**cstf2, Cleavage stimulation factor, 3' pre-RNA, subunit 2 in Xenopus tropicalis [A0A6I8Q2U4]**

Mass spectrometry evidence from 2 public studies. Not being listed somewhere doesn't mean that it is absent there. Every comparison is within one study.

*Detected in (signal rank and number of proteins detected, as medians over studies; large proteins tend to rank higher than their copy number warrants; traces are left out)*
* toe tip  #1000 of 2300 (1 study)
* embryo  #1100 of 1900 (1 study)
* toe tip with claw  #1200 of 2100 (1 study)
* back skin  #1200 of 2100 (1 study)